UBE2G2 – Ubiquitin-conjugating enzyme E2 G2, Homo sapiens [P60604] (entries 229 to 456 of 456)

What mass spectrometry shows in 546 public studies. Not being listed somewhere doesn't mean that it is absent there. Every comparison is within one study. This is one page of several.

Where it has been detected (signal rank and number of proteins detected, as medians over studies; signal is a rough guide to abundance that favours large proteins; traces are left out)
  MDA-MB-468 cells [#4000 of 8800 (2 studies, 3500 to 4500)]
  articular chondrocytes [#3700 of 7200 (1 study)]
  colorectal tumor [#4300 of 10000 (1 study)]
  NB4 cells [#3000 of 4900 (2 studies, 2700 to 3300)]
  KURAMOCHI cells [#3100 of 5100 (1 study)]
  KG-1 cells [#3400 of 6000 (1 study)]
  H9 embryonic stem cells [#2900 of 4600 (1 study)]
  liver [#3500 of 6600 (4 studies, 2100 to 4800)]
  A549 cells (Homo sapiens with Human adenovirus C serotype 5) [#3200 of 5600 (1 study)]
  SH-SY5Y cells [#3700 of 7100 (11 studies, middle half 2500 to 4300)]
  OCI-AML2 cells [#3400 of 6100 (1 study)]
  ME-1 cells [#3300 of 5800 (1 study)]
  KBM-7 cells [#3800 of 7500 (1 study)]
  LS174T cells [#3400 of 6000 (1 study)]
  head and neck squamous cell carcinoma tumor [#4200 of 9200 (1 study)]
  LM3 cells [#3200 of 5300 (1 study)]
  NT2-D1 cells [#3100 of 4800 (1 study)]
  pluripotent stem cells [#3300 of 5600 (1 study)]
  endothelial cells [#2900 of 4300 (1 study)]
  primary hepatocytes [#3200 of 5400 (2 studies, 2500 to 4000)]
  Caco-2 cells [#3400 of 5900 (2 studies, 2500 to 4300)]
  SK-N-BE(2) cells (Homo sapiens with Human alphaherpesvirus 3) [#3300 of 5600 (1 study)]
  Calu-3 cells (Homo sapiens with Severe acute respiratory syndrome coronavirus 2) [#3800 of 7400 (4 studies, 2700 to 4300)]
  SW1463 cells [#4100 of 8600 (1 study)]
  mesenchymal stem cells [#3700 of 6900 (2 studies, 3300 to 4100)]
  LS1034 cells [#3900 of 7900 (1 study)]
  HaCaT cells [#4100 of 8400 (3 studies, 2100 to 4100)]
  cholangiocytes [#3800 of 7500 (1 study)]
  lung tumor [#3200 of 5300 (2 studies, 2300 to 4100)]
  CD34+ bone marrow cells [#2900 of 4100 (1 study)]
  T-ALL cells [#3900 of 7500 (1 study)]
  Calu-3 cells [#3900 of 7400 (2 studies, 3700 to 4000)]
  Ewing sarcoma cells [#3900 of 7300 (1 study)]
  SUM159PT cells [#3400 of 5500 (3 studies, 1700 to 4300)]
  embryonic stem cells [#4300 of 9000 (3 studies, 2600 to 6200)]
  SKM-1 cells [#3500 of 6000 (1 study)]
  SKOV3-IP1 cells [#3600 of 6300 (1 study)]
  ML-2 cells [#3500 of 5800 (1 study)]
  Caco-2 cells (Homo sapiens with Severe acute respiratory syndrome coronavirus 2) [#3200 of 4900 (3 studies, 2900 to 4300)]
  fibroblasts (Homo sapiens with Human betaherpesvirus 5) [#3800 of 6900 (1 study)]
  bronchoalveolar lavage fluid [#3100 of 4600 (1 study)]
  transplanted colon organoids [#3100 of 4700 (1 study)]
  AC16 cells [#3700 of 6500 (2 studies, 3500 to 3900)]
  cancer cell lines [#3800 of 6900 (2 studies, 3700 to 4000)]
  HT-29 cells [#4400 of 9100 (3 studies, 2200 to 5200)]
  HFFF-TERT fibroblasts (Homo sapiens with Human betaherpesvirus 5) [#3700 of 6200 (1 study)]
  OECM-1 cells [#3800 of 6700 (1 study)]
  iPSC-derived astrocytes (Homo sapiens with JC polyomavirus) [#4000 of 7600 (1 study)]
  Huh7 cells (Homo sapiens with Severe acute respiratory syndrome coronavirus 2) [#4000 of 7600 (1 study)]
  CD4+ T cells [#4100 of 7700 (2 studies, 3600 to 4500)]
  KMS-34 cells [#3200 of 4700 (1 study)]
  KG-1a cells [#3600 of 6000 (1 study)]
  SW620 cells [#3800 of 6500 (1 study)]
  colorectal cancer organoids [#3800 of 6400 (1 study)]
  A549 cells (Homo sapiens with Influenza B virus) [#3500 of 5300 (1 study)]
  ARPE-19 cells [#3800 of 6600 (2 studies, 3300 to 4400)]
  MD55A3 cells [#4200 of 7700 (1 study)]
  foreskin fibroblasts [#4000 of 7200 (1 study)]
  UM-UC-3 cells [#3400 of 5200 (1 study)]
  proximal tubular epithelial cells [#3800 of 6400 (1 study)]
  RKO cells [#3800 of 6500 (4 studies, 2400 to 5200)]
  OVCAR-8 cells [#3700 of 6000 (1 study)]
  KM12 cells [#3900 of 6700 (1 study)]
  Hs 578T cells [#3600 of 5800 (1 study)]
  ERα-CALUX cells [#3300 of 4700 (1 study)]
  LS180 cells [#5000 of 11000 (1 study)]
  OE33 cells [#3600 of 5500 (1 study)]
  ovarian tumor [#4200 of 7300 (3 studies, 3000 to 4500)]
  CD4+ CAR-T cells [#3500 of 5100 (1 study)]
  EOL-1 cells [#3800 of 5900 (1 study)]
  dermal microvascular endothelial cells [#4000 of 6700 (2 studies, 3600 to 4500)]
  LNCaP cells [#4300 of 7800 (2 studies, 3800 to 4900)]
  PL-21 cells [#3700 of 5700 (1 study)]
  293T cells (Homo sapiens with Severe acute respiratory syndrome coronavirus 2) [#4300 of 7600 (1 study)]
  CD4+CCR6- T cells [#3500 of 5000 (1 study)]
  pericytes (Homo sapiens with Human immunodeficiency virus 1 with Severe acute respiratory syndrome coronavirus 2) [#4000 of 6500 (1 study)]
  pericytes (Homo sapiens with Severe acute respiratory syndrome coronavirus 2) [#4000 of 6500 (1 study)]
  JeKo-1 cells [#3700 of 5500 (1 study)]
  bone marrow mesenchymal stromal cells [#3800 of 5800 (1 study)]
  embryoid bodies [#4200 of 7200 (1 study)]
  CD8+ CAR-T cells [#4000 of 6400 (1 study)]
  SW1990 cells [#4200 of 7000 (1 study)]
  T24 cells [#4400 of 7700 (2 studies, 3700 to 5200)]
  NCI-H660 cells [#4900 of 9500 (1 study)]
  SNU-C5 cells (Homo sapiens with Escherichia coli) [#4800 of 9100 (1 study)]
  COR-L24 cells [#4700 of 8500 (1 study)]
  cultured cancer cells [#4600 of 8300 (1 study)]
  MOLT-4 cells [#4000 of 6100 (1 study)]
  D283 Med cells [#5100 of 9600 (1 study)]
  astrocytes (Homo sapiens with Human immunodeficiency virus 1 with Severe acute respiratory syndrome coronavirus 2) [#3900 of 5600 (1 study)]
  SET-2 cells [#4000 of 5900 (1 study)]
  A549 cells (Homo sapiens with Influenza A virus) [#4800 of 8600 (3 studies, 3300 to 5300)]
  SNU-C5 cells [#4700 of 8000 (1 study)]
  TEX cells [#4400 of 6800 (1 study)]
  RS4;11 cells [#4100 of 5800 (1 study)]
  TT cells [#4800 of 8100 (1 study)]
  skin fibroblasts [#4600 of 7300 (2 studies, 3100 to 6100)]
  differentiated neural progenitor cells [#4100 of 5900 (1 study)]
  hESC-derived organoids [#4600 of 7200 (1 study)]
  prefrontal cortex [#5000 of 8500 (1 study)]
  enteroids [#4300 of 6300 (1 study)]
  MEL202 R625G-DEG cells [#4900 of 7900 (1 study)]
  liver metastasis [#4600 of 7000 (1 study)]
  cardiac organoids [#4500 of 6600 (1 study)]
  pericytes [#4500 of 6500 (1 study)]
  RC-K8 cells [#4900 of 7800 (1 study)]
  1BR3-hTERT cells [#4900 of 7400 (1 study)]
  urothelial cells (Homo sapiens with BK polyomavirus) [#5000 of 7500 (1 study)]
  NALM-6 cells [#5300 of 8100 (1 study)]
  urothelial cells [#5100 of 7500 (1 study)]
  lentoid bodies [#5600 of 8700 (1 study)]
  BT-20 cells [#5500 of 8100 (1 study)]

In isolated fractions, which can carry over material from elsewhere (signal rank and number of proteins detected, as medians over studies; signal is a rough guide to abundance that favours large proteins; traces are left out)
  THP-1 macrophages, lipid droplets [#16 of 1600 (1 study)]
  SUM159PT cells, lipid droplets [#11 of 620 (1 study)]
  Kelly cells, plasma membrane [#210 of 3400 (1 study)]
  NBL-S cells, plasma membrane [#340 of 4800 (1 study)]
  HEK293T cells, REEP5-positive ER membrane vesicles [#390 of 3700 (1 study)]
  SK-N-BE(2)-C cells, plasma membrane [#460 of 4900 (1 study)]
  IMR-5 cells, plasma membrane [#470 of 4500 (1 study)]
  SH-SY5Y cells, plasma membrane [#490 of 4600 (1 study)]
  Huh7 cells, polysomes [#260 of 1100 (1 study)]
  HEK293T cells, SEC61b-positive ER membrane vesicles [#350 of 1700 (1 study)]
  NB-EBC1 cells, plasma membrane [#620 of 5000 (1 study)]
  NGP cells, plasma membrane [#750 of 5500 (1 study)]
  neuroblastoma xenograft, plasma membrane [#720 of 4300 (1 study)]
  HEK293F cells, microsomes [#700 of 3500 (1 study)]
  NLF cells, plasma membrane [#890 of 4300 (1 study)]
  U2OS cells, microtubule-enriched residue [#730 of 2800 (1 study)]
  K562 cells, mitochondria insoluble fraction [#720 of 2700 (1 study)]
  SK-N-AS cells, plasma membrane [#950 of 4400 (1 study)]
  K562 cells, NP-40-soluble fraction [#1300 of 5400 (1 study)]
  PC-3 cells, membranes [#1300 of 4600 (1 study)]
  HEK293T cells, microsomes [#1600 of 5600 (1 study)]

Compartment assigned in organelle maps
  endoplasmic reticulum [Flp-In 293 cells, MRC-5 cells, fibroblasts, HEK293 cells, THP-1 cells, A549 cells]
  plasma membrane (UniProt gives endoplasmic reticulum and lipid droplet) [MRC-5 cells, fibroblasts]

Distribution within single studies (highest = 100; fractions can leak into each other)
  HCC1954 cells 100, HCC1569 cells 72, HCC1937 cells 67, BT-549 cells 63, down to LCC2 cells 48
  MDA-MB-157 cells 100, SUM149PT cells 87, HCC38 cells 78, HCC1143 cells 76, down to T47D cells 57
  HEL92.1.7 cells 100, UT-7 cells 95, Mono-Mac-6 cells 90, PLB-985 cells 89, down to MOLM-13 cells 37
  KYSE-270 cells 100, SU.86.86 cells 91, COR-L24 cells 26, TT cells 21
  SK-N-AS cells 100, HEK293T cells 88, CAL-33 cells 71, Jurkat cells 49
  SK-MEL-147 cells 100, LPS141 cells 78, NCI-H2030 cells 68, SK-MEL-2 cells 67, down to Jurkat cells 23
  K562 cells 100, HEK293 cells 69, GAMG cells 49, A549 cells 45, down to LNCaP cells 2
  fractions of HEK293T cells: REEP5-positive ER membrane vesicles 100, microsomes 12, whole 3
  fractions of HEK293T cells: SEC61b-positive ER membrane vesicles 100, microsomes 25, whole 9

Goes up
  PeS-9 (4 µM, 4 h) vs DMSO vehicle — human 22Rv1 prostate cancer cells — 1.5× (n=3)
  EBV infection (2 days) vs uninfected — primary B cells isolated from human peripheral blood and cultured — 1.8× (n=3)
  EBV infection (4 days) vs uninfected — primary B cells isolated from human peripheral blood and cultured — 1.8× (n=3)
  EBV infection (7 days) vs uninfected — primary B cells isolated from human peripheral blood and cultured — 1.7× (n=3)
  EBV infection (14 days) vs uninfected — primary B cells isolated from human peripheral blood and cultured — 1.7× (n=3)
  EBV infection (28 days) vs uninfected — primary B cells isolated from human peripheral blood and cultured — 1.7× (n=3)
  adipogenic differentiation (14 days) vs undifferentiated — human bone marrow-derived mesenchymal stromal cells expanded in culture — 3.4× (n=5)
  Torin plus ATR inhibitor vs Torin alone — cultured human cells (FamC set) — 1.7× (n=4)
  MG132 vs DMSO in complete medium — human HEK293T cells — 1.9× (n=4)
  MG132 vs DMSO in cysteine-free medium — human HEK293T cells — 2× (n=4)
  Inflachromene (5 days) vs untreated — proliferative early-passage human IMR90 lung fibroblasts — 1.6× (n=3)
  day 1 vs day 0 of neuronal differentiation — H9 human embryonic stem cells differentiating into induced neurons by NGN2 induction — 1.9× (n=2)
  day 2 vs day 0 of neuronal differentiation — H9 human embryonic stem cells differentiating into induced neurons by NGN2 induction — 1.7× (n=2)
  day 6 vs day 0 of neuronal differentiation — H9 human embryonic stem cells differentiating into induced neurons by NGN2 induction — 1.5× (n=2)
  day 8 vs day 0 of neuronal differentiation — H9 human embryonic stem cells differentiating into induced neurons by NGN2 induction — 1.8× (n=2); this study has 5 more such comparisons
  JC polyomavirus infection (day 21) vs mock infection — small extracellular vesicles from the supernatant of human iPSC-derived astrocytes — quantified only in JCPyV D21 (n=4)
  day 7 of differentiation vs day 0 iPSCs — human Ff-I01 iPSCs differentiated into hepatocyte-like cells in 2D culture — 2.5× (n=3)
  day 9 of differentiation vs day 0 iPSCs — human Ff-I01 iPSCs differentiated into hepatocyte-like cells in 2D culture — 1.9× (n=3)
  day 11 of differentiation vs day 0 iPSCs — human Ff-I01 iPSCs differentiated into hepatocyte-like cells in 2D culture — 1.5× (n=3)
  day 13 of differentiation vs day 0 iPSCs — human Ff-I01 iPSCs differentiated into hepatocyte-like cells in 2D culture — 2× (n=3); this study has 2 more such comparisons
  LIN28A overexpression vs empty vector — human K562 cells stably transduced with a lentiviral vector — 1.4× (n=3)
  stimulation (anti-CD3/CD28, IL-12, IL-18, 18 h) vs IL-2 only — IL-2 expanded human MAIT cells isolated from blood and cultured — 2× (n=4)
  IGF1 supplementation vs none, day 3 of differentiation — primary human myotubes differentiated in culture from skeletal muscle myoblasts in serum-free medium — 2.1× (n=4)
  500 nM brequinar (7 days) vs DMSO — human PaTu-8902 pancreatic cancer cells — 1.3× (n=3)
  5 uM brequinar (7 days) vs DMSO — human PaTu-8902 pancreatic cancer cells — 1.4× (n=3)
  STAU1 knockdown vs control — human RD embryonal rhabdomyosarcoma cells — 1.6× (n=3)
  12 h after enzymatic dissociation vs undissociated monolayer — human induced pluripotent stem cell-derived retinal pigment epithelium monolayers — 1.3× (n=3)
  48 h after enzymatic dissociation vs undissociated monolayer — human induced pluripotent stem cell-derived retinal pigment epithelium monolayers — 1.4× (n=3)
  palbociclib alone (enlarged) vs palbociclib plus Torin1 for 6 days — human RPE1 cells arrested in G1 with palbociclib — 1.3× (n=3)
  10 µM TBBPS vs DMSO (8 days) — in vitro differentiated human SGBS adipocytes — 1.6× (n=4)
  MZ1-resistant vs parental — human SUM159 breast cancer cells — 2.3× (n=4)
  BAP1 overexpression vs control — trophoblast organoids derived from human trophoblast stem cells — 1.7× (n=3)
  TBXT-inhibiting DARPin D4 vs control DARPin E3_5, both with non-targeting sgRNA — human UM-Chor1 chordoma cells expressing Cas9 — 1.7× (n=3)
  TBXT-inhibiting DARPin D4 vs control DARPin E3_5, both with IGFBP3 knockout — human UM-Chor1 chordoma cells expressing Cas9 — 1.6× (n=3)

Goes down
  tazemetostat vs DMSO, wild-type HIV-1 infection — human CD4+ T cells infected in vitro with wild-type HIV-1 — 1.9× (n=6)
  Torin vs DMSO — cultured human cells (FamC set) — 1.5× (n=4)
  14 days of differentiation (PBS) vs undifferentiated — human neural stem cells differentiated in culture for 14 days vs human neural stem cells in culture — 2.9× (n=3)
  HSV-1 infection 48 h vs 0 h — human gingival fibroblasts cultured in vitro — 1.7× (n=3)
  HSV-1 infection 72 h vs 0 h — human gingival fibroblasts cultured in vitro — 1.5× (n=3)
  YRDC knockdown vs control knockdown, both in high threonine medium — human GSC456 glioblastoma stem cells — 1.4× (n=4)
  TGFB1 (10 ng/mL, 48 h) vs untreated — human HCCLM3 hepatocellular carcinoma cells — 1.5× (n=3)
  MRPS27 knockout vs wild type — human HEK293 cells — 2.3× (n=4)
  MRPS31 knockout vs wild type — human HEK293 cells — 1.8× (n=4)
  serum starvation (0.01% FBS, 1 day) vs complete medium — proliferative early-passage human IMR90 lung fibroblasts — 1.6× (n=3)
  Ngn2-induced neurons (18 days) vs hiPSCs — human hiPSC-derived Ngn2-induced neurons vs human hiPSCs — 2.6× (n=2)
  day 14 of neuronal induction vs undifferentiated iPSCs — human iPSC-derived cells carrying doxycycline-inducible NGN2, cultured feeder-free — 2.1× (n=3)
  LNCaP prostate cancer cells vs benign RWPE-1 cells, both in MEM — human LNCaP prostate cancer cells vs human RWPE-1 benign prostate epithelial cells — 4.3× (n=3)
  compound T (48 h) vs DMSO — human LNCaP cells — 2.7× (n=3)
  long-term estrogen deprivation vs parental regular medium — human MCF7 breast cancer cells — 1.5× (n=3)
  cisplatin-resistant vs cisplatin-sensitive — human MDA-MB-231 triple-negative breast cancer cells — 1.5× (n=3)
  NEDD4 siRNA knockdown vs control siRNA — human MDA-MB-231 breast cancer cells — 1.8× (n=3)
  E14 (1 µM, 18 h) vs DMSO — human MM.1S multiple myeloma cells — 1.6× (n=4)
  M1 polarization (LPS + IFN-gamma) vs M2 polarization (IL-4 + IL-13) — in vitro polarized macrophages derived from blood monocytes of healthy donors — 1.9× (n=3)
  compound T (48 h) vs DMSO — human PC3 cells — 1.5× (n=3)
  retinoic acid (7 days) vs vehicle — human SH-SY5Y neuroblastoma cells — quantified only in vehicle 7 d (n=3)
  FB23-2 (8 µM, 24 h) vs DMSO — patient-derived SU-DIPGXIII diffuse midline glioma cells — 1.9× (n=3)
  SW620 vs SW480 cells — human SW620 colorectal adenocarcinoma cells vs human SW480 colorectal adenocarcinoma cells — 1.4× (n=3)

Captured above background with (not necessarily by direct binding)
  calnexin-HA pull-down vs untagged-cell pull-down, mock-infected — anti-HA pull-downs of ER-enriched post-mitochondrial fractions from human A549 cells — 5.1× (n=6)
  StcE E447D pull-down vs unenriched lysate — StcE E447D mucin pull-downs from human Capan-2 pancreatic cancer cell lysate vs human Capan-2 pancreatic cancer cell lysate — 12× (n=3)
  TXNDC15-GFP pull-down vs control IP — GFP pull-downs from human cultured epithelial cells — 15× (n=2)
  wild-type Sec61b pull-down vs control pull-down — Sec61b pull-downs from human HEK293 cells — quantified only in Sec61b WT (n=2)
  wild-type Sec61b pull-down with ER stress-inducing drug vs control pull-down — Sec61b pull-downs from human HEK293 cells — quantified only in Sec61b WT + drug (n=2)
  FNIP2 pull-down vs empty vector — affinity pull-downs from human HEK293 cells — quantified only in FNIP2 bait (n=3)
  SLC6A8 wild-type pull-down vs GFP alone — Strep-Tactin pull-downs from human HEK293 Jump-In cells expressing Strep-HA tagged bait — quantified only in SLC6A8 WT (n=2)
  PKA C alpha W197R pull-down vs negative control — anti-FLAG pull-downs from human HEK293 cells — quantified only in PKA Ca W197R (n=2)
  TwinStrep-AMPK alpha1 pull-down vs vector control pull-down — Strep affinity pull-downs from human HEK293T cells — quantified only in AMPK alpha1 bait (n=3)
  PLD3-FLAG pull-down vs untagged PLD3 control — anti-FLAG pull-downs from human HEK293T cells co-expressing PLD3 and FICD — quantified only in PLD3-FLAG bait (n=3)
  TOMM22-FLAG pull-down vs empty vector pull-down — anti-FLAG pull-downs from mitochondria of human HEK293T cells — 2.1× (n=4)
  ER-tag anti-HA IP vs control-tag IP — human HEK293T cells expressing EMC3-mScarlet epitope-tag constructs — quantified only in ER IP (n=3)
  TurboID-TMEM120A vs TurboID-NES — streptavidin pull-downs from ER membrane fractions of human HEK293T cells treated with oleic acid — 4.8× (n=3)
  IRE1α-TurboID vs V5-TurboID control, both with tunicamycin — streptavidin pull-downs of biotinylated proteins from human HMC-1.2 mast cell leukemia cells expressing IRE1α-TurboID vs streptavidin pull-downs of biotinylated proteins from human HMC-1.2 mast cell leukemia cells expressing V5-TurboID — quantified only in IRE1a TM (n=3)
  ATG7(2) pull-down vs empty vector pull-down — anti-FLAG pull-downs from human Huh7 cells — 3.1× (n=3)
  mEGFP-SEC22B pull-down vs mEGFP alone pull-down — GFP-Trap pull-downs from lentivirally transduced human HUVECs — quantified only in SEC22B-GFP (n=3)
  NS4A BioID vs negative control — BioID proximity-labelled proteins from human T-REx HEK293 cells — 9.4× (n=4)

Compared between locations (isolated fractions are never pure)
  membrane/organelle fraction vs cytosol, resting cells — Homo sapiens CD4+ T cells — 2.4× higher (n=3)
  foreskin fibroblasts vs H9 embryonic stem cells — Homo sapiens — 1.4× higher (n=3)
  foreskin fibroblasts vs HS980 embryonic stem cells — Homo sapiens — 1.7× higher (n=3)
  nuclear vs cytoplasmic fraction, mock-infected — Homo sapiens foreskin fibroblasts — 2.5× higher (n=3)
  microsomes vs cell lysate — human HEK293T cells expressing cleavable epitope-tagged REEP5 — 3.4× higher (n=3)
  microsomes vs cell lysate — human HEK293T cells expressing cleavable epitope-tagged SEC61b — 2.5× higher (n=3)
  hiPS cells vs HEK293 cells, both carrying inducible KRAB-dCas9 — Homo sapiens — 3.2× lower (n=3)
  KURAMOCHI vs NIHOVCAR3 cells — Homo sapiens — 1.9× lower (n=6)
  nucleus vs cytosol — human neural stem cells — 1.7× higher (n=4)
  PC3 vs 22RV1 cells, both vehicle controls in full medium — Homo sapiens — 1.7× lower (n=2)